**At2g16930 – 50S ribosomal protein L27 in Arabidopsis thaliana [AT2G16930]**

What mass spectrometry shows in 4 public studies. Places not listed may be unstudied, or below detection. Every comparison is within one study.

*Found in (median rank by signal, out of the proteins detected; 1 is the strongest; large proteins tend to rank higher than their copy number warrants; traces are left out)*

- mature pollen — #1400 of 3700 (1 study)
- embryo — #1100 of 1900 (1 study)

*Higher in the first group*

- nitrogen starvation vs control with nitrogen, in Arabidopsis thaliana Col-0 plants: 2x (n=4)
- carbon starvation vs control with carbon, in atg7 knockout, in Arabidopsis thaliana plants: 1.5x (n=4)

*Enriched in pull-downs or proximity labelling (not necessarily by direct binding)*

- TurboID-ROP6 pull-down vs TurboID-YFP alone, both mock-treated, in streptavidin pull-downs from 7-day-old Arabidopsis thaliana seedlings expressing TurboID-Venus-ROP6 vs streptavidin pull-downs from 7-day-old Arabidopsis thaliana seedlings expressing TurboID-YFP: quantified only in ROP6 mock (n=3)
- TurboID-ROP6 pull-down vs TurboID-YFP alone, both IAA-treated, in streptavidin pull-downs from 7-day-old Arabidopsis thaliana seedlings expressing TurboID-Venus-ROP6 vs streptavidin pull-downs from 7-day-old Arabidopsis thaliana seedlings expressing TurboID-YFP: quantified only in ROP6 IAA (n=3)